# Urinary kynurenine-pathway metabolites in membranous lupus nephritis versus healthy people (Homo sapiens)

Tryptophan and its kynurenine-pathway products were measured by targeted LC-MS/MS in morning urine from lupus patients with biopsy-proven membranous (class V) nephritis and from healthy volunteers. The kynurenine pathway breaks down most dietary tryptophan. At one branch point the enzyme ACMSD diverts an intermediate towards picolinic acid and away from quinolinic acid and NAD synthesis.

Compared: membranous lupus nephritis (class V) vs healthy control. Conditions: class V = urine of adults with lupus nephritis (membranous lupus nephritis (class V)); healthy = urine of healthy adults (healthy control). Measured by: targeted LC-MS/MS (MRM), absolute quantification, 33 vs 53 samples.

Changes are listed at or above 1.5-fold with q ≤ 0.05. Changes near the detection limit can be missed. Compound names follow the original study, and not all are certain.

Of 8 compounds tested, none was higher and 1 lower in “class V” than in “healthy”.

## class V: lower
Metabolite,Fold change,Same direction in,q
Picolinic acid,2×,28/33,6e-05

Picolinic acid is lower in patients' urine. Patients with proteinuria and impaired filtration may differ from controls in ways beyond the nephritis class.